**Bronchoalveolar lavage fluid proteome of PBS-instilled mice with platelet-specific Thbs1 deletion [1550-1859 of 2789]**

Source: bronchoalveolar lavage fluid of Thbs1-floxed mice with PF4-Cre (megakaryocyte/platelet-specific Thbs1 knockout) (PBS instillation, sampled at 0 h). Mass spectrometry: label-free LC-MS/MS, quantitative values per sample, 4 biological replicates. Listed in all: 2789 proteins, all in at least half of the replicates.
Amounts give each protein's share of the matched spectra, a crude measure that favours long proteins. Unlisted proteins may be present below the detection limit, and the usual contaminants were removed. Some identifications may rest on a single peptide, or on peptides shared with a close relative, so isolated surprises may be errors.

1550. Rpl34 Large ribosomal subunit protein eL34  79 ppm
1551. Pdgfra Platelet-derived growth factor receptor alpha  79 ppm, seen in 3 of 4
1552. Col12a1 Collagen alpha-1(XII) chain  79 ppm
1553. Ube2k Ubiquitin-conjugating enzyme E2 K  79 ppm
1554. Rpl18a Large ribosomal subunit protein eL20  79 ppm
1555. Glg1 Golgi apparatus protein 1  79 ppm
1556. P01647 Ig kappa chain V-V region HP 124E1  79 ppm
1557. Arl6 ADP-ribosylation factor-like protein 6  79 ppm
1558. Tbcel Tubulin-specific chaperone cofactor E-like protein  79 ppm
1559. Mapk13 Mitogen-activated protein kinase 13  79 ppm, seen in 3 of 4
1560. Pcnp PEST proteolytic signal-containing nuclear protein  79 ppm
1561. Smc1b Structural maintenance of chromosomes protein 1B  79 ppm, seen in 3 of 4
1562. Uap1 UDP-N-acetylhexosamine pyrophosphorylase  79 ppm
1563. Arih1 E3 ubiquitin-protein ligase ARIH1  79 ppm
1564. Cela1 Chymotrypsin-like elastase family member 1  79 ppm
1565. Dhx29 ATP-dependent RNA helicase DHX29  79 ppm
1566. Rras Ras-related protein R-Ras  79 ppm, seen in 3 of 4
1567. Ctps1 CTP synthase 1  79 ppm, seen in 3 of 4
1568. Ces1e Carboxylesterase 1E  79 ppm
1569. Spag9 C-Jun-amino-terminal kinase-interacting protein 4  79 ppm
1570. Tnpo3 Transportin-3  79 ppm
1571. Rpl14 Large ribosomal subunit protein eL14  79 ppm
1572. P01786 Ig heavy chain V region MOPC 47A  79 ppm
1573. Cnpy2 Protein canopy homolog 2  79 ppm, seen in 3 of 4
1574. Abhd16a Phosphatidylserine lipase ABHD16A  79 ppm, seen in 3 of 4
1575. Cdc42bpb Serine/threonine-protein kinase MRCK beta  79 ppm, seen in 3 of 4
1576. Gys1 Glycogen [starch] synthase, muscle  79 ppm
1577. Ptges3 Prostaglandin E synthase 3  79 ppm
1578. Snrpd3 Small nuclear ribonucleoprotein Sm D3  79 ppm
1579. Ndufs1 NADH-ubiquinone oxidoreductase 75 kDa subunit, mitochondrial  79 ppm
1580. Gmfg Glia maturation factor gamma  79 ppm
1581. Pycr3 Pyrroline-5-carboxylate reductase 3  79 ppm
1582. Agfg1 Arf-GAP domain and FG repeat-containing protein 1  79 ppm
1583. Arfgef2 Brefeldin A-inhibited guanine nucleotide-exchange protein 2  79 ppm, seen in 3 of 4
1584. Rufy1 RUN and FYVE domain-containing protein 1  79 ppm, seen in 3 of 4
1585. Btd Biotinidase  79 ppm
1586. Cmbl Carboxymethylenebutenolidase homolog  79 ppm
1587. Ufd1 Ubiquitin recognition factor in ER-associated degradation protein 1  79 ppm
1588. Gns N-acetylglucosamine-6-sulfatase  79 ppm
1589. Csf1r Macrophage colony-stimulating factor 1 receptor  79 ppm
1590. Pdxdc1 Pyridoxal-dependent decarboxylase domain-containing protein 1  79 ppm, seen in 3 of 4
1591. Reep5 Receptor expression-enhancing protein 5  79 ppm
1592. Umps Uridine 5'-monophosphate synthase  79 ppm
1593. Cnn3 Calponin-3  79 ppm, seen in 3 of 4
1594. Pla2g15 Lysosomal phospholipase A and acyltransferase  79 ppm
1595. Glb1 Beta-galactosidase  79 ppm
1596. Sqor Sulfide:quinone oxidoreductase, mitochondrial  79 ppm
1597. Hacd3 Very-long-chain (3R)-3-hydroxyacyl-CoA dehydratase 3  79 ppm, seen in 3 of 4
1598. Rps10 Small ribosomal subunit protein eS10  79 ppm
1599. Prss8 Prostasin  79 ppm
1600. Nub1 NEDD8 ultimate buster 1  79 ppm
1601. Pttg1ip Pituitary tumor-transforming gene 1 protein-interacting protein  79 ppm, seen in 3 of 4
1602. Itgb1 Integrin beta-1  79 ppm
1603. P01654 Ig kappa chain V-III region PC 2880/PC 1229  79 ppm
1604. Ecpas Proteasome adapter and scaffold protein ECM29  79 ppm
1605. Snap29 Synaptosomal-associated protein 29  79 ppm
1606. Akt1 RAC-alpha serine/threonine-protein kinase  79 ppm
1607. Prkar1a cAMP-dependent protein kinase type I-alpha regulatory subunit  79 ppm
1608. Tmed2 Transmembrane emp24 domain-containing protein 2  79 ppm
1609. Rnaset2a Ribonuclease T2-A  79 ppm
1610. Esyt1 Extended synaptotagmin-1  79 ppm
1611. Cltb Clathrin light chain B  79 ppm
1612. Snca Alpha-synuclein  79 ppm, seen in 2 of 4
1613. Yap1 Transcriptional coactivator YAP1  79 ppm, seen in 3 of 4
1614. Spcs2 Signal peptidase complex subunit 2  79 ppm
1615. Psmd8 26S proteasome non-ATPase regulatory subunit 8  79 ppm, seen in 3 of 4
1616. Fkbp3 Peptidyl-prolyl cis-trans isomerase FKBP3  79 ppm
1617. Cenpv Centromere protein V  79 ppm, seen in 3 of 4
1618. Comt Catechol O-methyltransferase  79 ppm
1619. Pald1 Paladin  79 ppm
1620. Mybbp1a Myb-binding protein 1A  79 ppm, seen in 3 of 4
1621. Rab27a Ras-related protein Rab-27A  79 ppm
1622. sp.CAS1.BOVIN.  79 ppm, seen in 3 of 4
1623. Rbm28 RNA-binding protein 28  79 ppm, seen in 3 of 4
1624. Dkc1 H/ACA ribonucleoprotein complex subunit DKC1  79 ppm, seen in 3 of 4
1625. Cbr4 3-oxoacyl-[acyl-carrier-protein] reductase  79 ppm
1626. Rap2a Ras-related protein Rap-2a  79 ppm, seen in 3 of 4
1627. Iah1 Isoamyl acetate-hydrolyzing esterase 1 homolog  79 ppm, seen in 3 of 4
1628. Arhgef2 Rho guanine nucleotide exchange factor 2  79 ppm, seen in 3 of 4
1629. Sec23ip SEC23-interacting protein  79 ppm
1630. Crk Adapter molecule crk  79 ppm
1631. Glrx3 Glutaredoxin-3  79 ppm
1632. Csnk2a1 Casein kinase II subunit alpha  79 ppm, seen in 3 of 4
1633. P01820 Ig heavy chain V region PJ14  79 ppm
1634. Nop58 Nucleolar protein 58  79 ppm, seen in 3 of 4
1635. Pdha1 Pyruvate dehydrogenase E1 component subunit alpha, somatic form, mitochondrial  79 ppm
1636. Suclg1 Succinate--CoA ligase [ADP/GDP-forming] subunit alpha, mitochondrial  79 ppm
1637. Metap2 Methionine aminopeptidase 2  79 ppm
1638. Arfgap2 ADP-ribosylation factor GTPase-activating protein 2  79 ppm
1639. Engase Cytosolic endo-beta-N-acetylglucosaminidase  79 ppm, seen in 3 of 4
1640. Ssrp1 FACT complex subunit SSRP1  79 ppm, seen in 3 of 4
1641. Ddost Dolichyl-diphosphooligosaccharide--protein glycosyltransferase 48 kDa subunit  79 ppm
1642. Mxra8 Matrix remodeling-associated protein 8  79 ppm
1643. Dnaja2 DnaJ homolog subfamily A member 2  79 ppm, seen in 3 of 4
1644. Ak2 Adenylate kinase 2, mitochondrial  79 ppm
1645. Nhp2 H/ACA ribonucleoprotein complex subunit 2  79 ppm, seen in 3 of 4
1646. Ubap2l Ubiquitin-associated protein 2-like  79 ppm
1647. Myo9b Unconventional myosin-IXb  79 ppm
1648. Faim Fas apoptotic inhibitory molecule 1  79 ppm
1649. Faf1 FAS-associated factor 1  79 ppm
1650. Cryz Quinone oxidoreductase  79 ppm
1651. Acap2 Arf-GAP with coiled-coil, ANK repeat and PH domain-containing protein 2  79 ppm
1652. Hsd17b10 3-hydroxyacyl-CoA dehydrogenase type-2  79 ppm, seen in 3 of 4
1653. Drg2 Developmentally-regulated GTP-binding protein 2  79 ppm
1654. Mtmr9 Myotubularin-related protein 9  79 ppm, seen in 3 of 4
1655. Usp47 Ubiquitin carboxyl-terminal hydrolase 47  79 ppm, seen in 3 of 4
1656. Braf Serine/threonine-protein kinase B-raf  79 ppm
1657. Sh3gl1 Endophilin-A2  79 ppm
1658. Nck1 SH2/SH3 adapter protein Nck1  79 ppm
1659. Mapre3 Microtubule-associated protein RP/EB family member 3  79 ppm
1660. Fcsk L-fucose kinase  79 ppm
1661. Ubl5 Ubiquitin-like protein 5  79 ppm, seen in 3 of 4
1662. Dip2b Disco-interacting protein 2 homolog B  79 ppm, seen in 3 of 4
1663. Stmn1 Stathmin  64 ppm
1664. Wipi2 WD repeat domain phosphoinositide-interacting protein 2  64 ppm
1665. Tmx3 Protein disulfide-isomerase TMX3  64 ppm
1666. Cluh Clustered mitochondria protein homolog  64 ppm
1667. Dis3l2 DIS3-like exonuclease 2  64 ppm
1668. Wasl Actin nucleation-promoting factor WASL  64 ppm
1669. Dock9 Dedicator of cytokinesis protein 9  64 ppm
1670. Akt2 RAC-beta serine/threonine-protein kinase  64 ppm
1671. Zpr1 Zinc finger protein ZPR1  64 ppm
1672. H1-0 Histone H1.0  64 ppm
1673. Tbc1d8b TBC1 domain family member 8B  64 ppm
1674. Naa25 N-alpha-acetyltransferase 25, NatB auxiliary subunit  64 ppm
1675. Rdh11 Retinol dehydrogenase 11  64 ppm
1676. Ctbs Di-N-acetylchitobiase  64 ppm
1677. Dnajb6 DnaJ homolog subfamily B member 6  64 ppm
1678. Lmf1 Lipase maturation factor 1  64 ppm, seen in 3 of 4
1679. Rpl32 Large ribosomal subunit protein eL32  64 ppm
1680. Rps23 Small ribosomal subunit protein uS12  64 ppm
1681. Ufc1 Ubiquitin-fold modifier-conjugating enzyme 1  64 ppm
1682. Sumo2 Small ubiquitin-related modifier 2  64 ppm
1683. Grb2 Growth factor receptor-bound protein 2  64 ppm
1684. Cavin1 Caveolae-associated protein 1  64 ppm
1685. Lyve1 Lymphatic vessel endothelial hyaluronic acid receptor 1  64 ppm
1686. S100a10 Protein S100-A10  64 ppm
1687. Tiprl TIP41-like protein  64 ppm
1688. Arpc5l Actin-related protein 2/3 complex subunit 5-like protein  64 ppm
1689. Prkaa1 5'-AMP-activated protein kinase catalytic subunit alpha-1  64 ppm
1690. Samd9l Sterile alpha motif domain-containing protein 9-like  64 ppm
1691. Guk1 Guanylate kinase  64 ppm
1692. Igfbp2 Insulin-like growth factor-binding protein 2  63 ppm
1693. Nudt2 Bis(5'-nucleosyl)-tetraphosphatase [asymmetrical]  63 ppm
1694. Rbp1 Retinol-binding protein 1  63 ppm
1695. P04940 Ig kappa chain V-VI region NQ2-17.4.1  63 ppm, seen in 3 of 4
1696. Gk Glycerol kinase  63 ppm, seen in 3 of 4
1697. Ctsa Lysosomal protective protein  63 ppm
1698. Aldh5a1 Succinate-semialdehyde dehydrogenase, mitochondrial  63 ppm
1699. Ago1 Protein argonaute-1  63 ppm
1700. Arpin Arpin  63 ppm
1701. Ppp1r21 Protein phosphatase 1 regulatory subunit 21  63 ppm
1702. Ppp6r1 Serine/threonine-protein phosphatase 6 regulatory subunit 1  63 ppm
1703. Rela Transcription factor p65  63 ppm
1704. Ctbp2 C-terminal-binding protein 2  63 ppm
1705. Gnaq Guanine nucleotide-binding protein G(q) subunit alpha  63 ppm
1706. Rnf114 E3 ubiquitin-protein ligase RNF114  63 ppm
1707. Abca3 Phospholipid-transporting ATPase ABCA3  63 ppm
1708. Trip10 Cdc42-interacting protein 4  63 ppm
1709. Ssb Lupus La protein homolog  63 ppm
1710. Sqstm1 Sequestosome-1  63 ppm, seen in 3 of 4
1711. Sdcbp Syntenin-1  63 ppm
1712. Lrp2 Low-density lipoprotein receptor-related protein 2  63 ppm
1713. Sec61b Protein transport protein Sec61 subunit beta  63 ppm
1714. Pcna Proliferating cell nuclear antigen  63 ppm
1715. Rbm3 RNA-binding protein 3  63 ppm
1716. Chmp1b2 Charged multivesicular body protein 1B2  63 ppm
1717. Psmd7 26S proteasome non-ATPase regulatory subunit 7  63 ppm
1718. Sult1b1 Sulfotransferase 1B1  63 ppm
1719. Septin11 Septin-11  63 ppm
1720. Gp2 Pancreatic secretory granule membrane major glycoprotein GP2  63 ppm, seen in 3 of 4
1721. Myg1 MYG1 exonuclease  63 ppm
1722. Col1a1 Collagen alpha-1(I) chain  63 ppm
1723. Tbcd Tubulin-specific chaperone D  63 ppm
1724. Kif3b Kinesin-like protein KIF3B  63 ppm
1725. Tmem43 Transmembrane protein 43  63 ppm
1726. Cmpk2 UMP-CMP kinase 2, mitochondrial  63 ppm
1727. Mpp1 55 kDa erythrocyte membrane protein  63 ppm
1728. Macf1 Microtubule-actin cross-linking factor 1, isoforms 1/2/3/4  63 ppm, seen in 3 of 4
1729. Pithd1 PITH domain-containing protein 1  63 ppm, seen in 3 of 4
1730. Efemp2 EGF-containing fibulin-like extracellular matrix protein 2  63 ppm
1731. Mapre2 Microtubule-associated protein RP/EB family member 2  63 ppm
1732. Asns Asparagine synthetase [glutamine-hydrolyzing]  63 ppm
1733. Cpn1 Carboxypeptidase N catalytic chain  63 ppm, seen in 3 of 4
1734. Hook3 Protein Hook homolog 3  63 ppm, seen in 3 of 4
1735. Eif2a Eukaryotic translation initiation factor 2A  63 ppm
1736. Sh2d4a SH2 domain-containing protein 4A  63 ppm
1737. Fcho2 F-BAR domain only protein 2  63 ppm
1738. Dnajc8 DnaJ homolog subfamily C member 8  63 ppm, seen in 3 of 4
1739. Pals1 Protein PALS1  63 ppm, seen in 3 of 4
1740. Lancl2 LanC-like protein 2  63 ppm, seen in 3 of 4
1741. Tollip Toll-interacting protein  63 ppm, seen in 3 of 4
1742. Epn2 Epsin-2  63 ppm, seen in 3 of 4
1743. Thbs4 Thrombospondin-4  63 ppm
1744. C1s1 Complement C1s-1 subcomponent  63 ppm, seen in 3 of 4
1745. Arfgef1 Brefeldin A-inhibited guanine nucleotide-exchange protein 1  63 ppm
1746. Cbx3 Chromobox protein homolog 3  63 ppm
1747. Tpk1 Thiamine pyrophosphokinase 1  63 ppm, seen in 3 of 4
1748. Arhgap35 Rho GTPase-activating protein 35  63 ppm, seen in 3 of 4
1749. Birc6 Dual E2 ubiquitin-conjugating enzyme/E3 ubiquitin-protein ligase BIRC6  63 ppm
1750. Cfap20 Cilia- and flagella-associated protein 20  63 ppm, seen in 3 of 4
1751. Sorl1 Sortilin-related receptor  63 ppm
1752. Arhgap17 Rho GTPase-activating protein 17  63 ppm
1753. Acsm1 Acyl-coenzyme A synthetase ACSM1, mitochondrial  63 ppm, seen in 3 of 4
1754. Pde12 2',5'-phosphodiesterase 12  63 ppm
1755. Rangap1 Ran GTPase-activating protein 1  63 ppm
1756. Edf1 Endothelial differentiation-related factor 1  63 ppm
1757. Ndufs3 NADH dehydrogenase [ubiquinone] iron-sulfur protein 3, mitochondrial  63 ppm, seen in 3 of 4
1758. Eps15l1 Epidermal growth factor receptor substrate 15-like 1  63 ppm, seen in 3 of 4
1759. Cert1 Ceramide transfer protein  63 ppm
1760. Puf60 Poly(U)-binding-splicing factor PUF60  63 ppm, seen in 3 of 4
1761. Dcun1d1 DCN1-like protein 1  63 ppm
1762. Lrpap1 Alpha-2-macroglobulin receptor-associated protein  63 ppm
1763. Cc2d1a Coiled-coil and C2 domain-containing protein 1A  63 ppm, seen in 3 of 4
1764. Cmas N-acylneuraminate cytidylyltransferase  63 ppm
1765. Ift172 Intraflagellar transport protein 172 homolog  63 ppm, seen in 3 of 4
1766. Pter N-acetyltaurine hydrolase  63 ppm
1767. Lxn Latexin  63 ppm
1768. Ate1 Arginyl-tRNA--protein transferase 1  63 ppm
1769. Skp1 S-phase kinase-associated protein 1  63 ppm
1770. Uba5 Ubiquitin-like modifier-activating enzyme 5  63 ppm
1771. P01660 Ig kappa chain V-III region PC 3741/TEPC 111  63 ppm, seen in 3 of 4
1772. Mindy1 Ubiquitin carboxyl-terminal hydrolase MINDY-1  63 ppm
1773. Msln Mesothelin  63 ppm
1774. Hp1bp3 Heterochromatin protein 1-binding protein 3  63 ppm
1775. Hk2 Hexokinase-2  63 ppm, seen in 2 of 4
1776. Llgl2 LLGL scribble cell polarity complex component 2  63 ppm, seen in 2 of 4
1777. Septin8 Septin-8  63 ppm, seen in 3 of 4
1778. Papss2 Bifunctional 3'-phosphoadenosine 5'-phosphosulfate synthase 2  63 ppm, seen in 3 of 4
1779. Srgap2 SLIT-ROBO Rho GTPase-activating protein 2  63 ppm, seen in 3 of 4
1780. Nherf2 Na(+)/H(+) exchange regulatory cofactor NHE-RF2  63 ppm, seen in 3 of 4
1781. Cybb NADPH oxidase 2  63 ppm
1782. Kras GTPase KRas  63 ppm, seen in 3 of 4
1783. Serpine1 Plasminogen activator inhibitor 1  63 ppm
1784. Ubxn6 UBX domain-containing protein 6  63 ppm
1785. Mab21l4 Protein mab-21-like 4  63 ppm, seen in 3 of 4
1786. Nat2 Arylamine N-acetyltransferase 2  63 ppm
1787. Nucks1 Nuclear ubiquitous casein and cyclin-dependent kinase substrate 1  63 ppm, seen in 3 of 4
1788. Surf4 Surfeit locus protein 4  63 ppm
1789. Hsd17b8 (3R)-3-hydroxyacyl-CoA dehydrogenase  63 ppm
1790. Sfxn3 Sideroflexin-3  63 ppm
1791. Eif4a3 Eukaryotic initiation factor 4A-III  63 ppm
1792. Bcr Breakpoint cluster region protein  63 ppm
1793. Khk Ketohexokinase  63 ppm, seen in 3 of 4
1794. Elob Elongin-B  63 ppm, seen in 3 of 4
1795. Pym1 Partner of Y14 and mago  63 ppm, seen in 3 of 4
1796. Pik3r1 Phosphatidylinositol 3-kinase regulatory subunit alpha  63 ppm
1797. Emc2 ER membrane protein complex subunit 2  63 ppm, seen in 3 of 4
1798. Nudt16 U8 snoRNA-decapping enzyme  63 ppm
1799. Mboat7 Membrane-bound acylglycerophosphatidylinositol O-acyltransferase MBOAT7  63 ppm, seen in 3 of 4
1800. Hs1bp3 HCLS1-binding protein 3  63 ppm
1801. C1qc Complement C1q subcomponent subunit C  63 ppm
1802. Creg1 Protein CREG1  63 ppm
1803. Gstt2 Glutathione S-transferase theta-2  63 ppm
1804. Ankfy1 Rabankyrin-5  63 ppm
1805. Ube2o (E3-independent) E2 ubiquitin-conjugating enzyme UBE2O  63 ppm, seen in 3 of 4
1806. Nudt3 Diphosphoinositol polyphosphate phosphohydrolase 1  63 ppm
1807. Rabgap1 Rab GTPase-activating protein 1  63 ppm
1808. Vav1 Proto-oncogene vav  63 ppm
1809. Ciapin1 Anamorsin  63 ppm
1810. Arhgef16 Rho guanine nucleotide exchange factor 16  63 ppm
1811. Gmpr GMP reductase 1  63 ppm
1812. Mydgf Myeloid-derived growth factor  63 ppm, seen in 3 of 4
1813. Rexo2 Oligoribonuclease, mitochondrial  63 ppm
1814. Osbpl9 Oxysterol-binding protein-related protein 9  63 ppm, seen in 3 of 4
1815. Fkbp8 Peptidyl-prolyl cis-trans isomerase FKBP8  63 ppm
1816. F11r Junctional adhesion molecule A  63 ppm
1817. Amdhd2 N-acetylglucosamine-6-phosphate deacetylase  63 ppm
1818. Cyb5r1 NADH-cytochrome b5 reductase 1  63 ppm, seen in 3 of 4
1819. Alox5ap Arachidonate 5-lipoxygenase-activating protein  63 ppm, seen in 3 of 4
1820. Tmem33 Transmembrane protein 33  63 ppm
1821. Rabep2 Rab GTPase-binding effector protein 2  63 ppm, seen in 3 of 4
1822. Reep6 Receptor expression-enhancing protein 6  63 ppm
1823. Sec62 Translocation protein SEC62  63 ppm
1824. Ensa Alpha-endosulfine  63 ppm
1825. Aspn Asporin  63 ppm, seen in 3 of 4
1826. Bltp3b Bridge-like lipid transfer protein family member 3B  63 ppm
1827. Gclm Glutamate--cysteine ligase regulatory subunit  63 ppm
1828. Tax1bp3 Tax1-binding protein 3  63 ppm
1829. Psmd9 26S proteasome non-ATPase regulatory subunit 9  63 ppm
1830. Lrpprc Leucine-rich PPR motif-containing protein, mitochondrial  63 ppm, seen in 3 of 4
1831. Eps8 Epidermal growth factor receptor kinase substrate 8  63 ppm
1832. Mbl1 Mannose-binding protein A  63 ppm
1833. P01666 Ig kappa chain V-III region PC 7183  63 ppm, seen in 3 of 4
1834. Rtn4 Reticulon-4  63 ppm
1835. Pcolce Procollagen C-endopeptidase enhancer 1  63 ppm
1836. Sftpc Surfactant protein C  63 ppm
1837. Crp C-reactive protein  63 ppm
1838. Slc25a12 Electrogenic aspartate/glutamate antiporter SLC25A12, mitochondrial  63 ppm
1839. Agr2 Anterior gradient protein 2 homolog  63 ppm
1840. Wdr46 WD repeat-containing protein 46  63 ppm, seen in 3 of 4
1841. Uchl3 Ubiquitin carboxyl-terminal hydrolase isozyme L3  63 ppm
1842. Mb Myoglobin  63 ppm, seen in 3 of 4
1843. Letm1 Mitochondrial proton/calcium exchanger protein  63 ppm
1844. Nptn Neuroplastin  63 ppm
1845. Rnf181 E3 ubiquitin-protein ligase RNF181  63 ppm, seen in 3 of 4
1846. Atp6v1d V-type proton ATPase subunit D  63 ppm
1847. Impdh2 Inosine-5'-monophosphate dehydrogenase 2  63 ppm
1848. Nedd8 Ubiquitin-like protein NEDD8  63 ppm, seen in 3 of 4
1849. Baz1b Tyrosine-protein kinase BAZ1B  63 ppm, seen in 3 of 4
1850. Msto1 Protein misato homolog 1  63 ppm, seen in 3 of 4
1851. Sh3glb2 Endophilin-B2  63 ppm, seen in 3 of 4
1852. Srp14 Signal recognition particle 14 kDa protein  63 ppm
1853. Atp5mk ATP synthase F(0) complex subunit k, mitochondrial  63 ppm
1854. Rpl29 Large ribosomal subunit protein eL29  63 ppm
1855. Cox4i1 Cytochrome c oxidase subunit 4 isoform 1, mitochondrial  63 ppm
1856. Dhx9 ATP-dependent RNA helicase A  63 ppm
1857. Dhrs4 Dehydrogenase/reductase SDR family member 4  63 ppm
1858. Cyc1 Cytochrome c1, heme protein, mitochondrial  63 ppm
1859. Xylb Xylulose kinase  63 ppm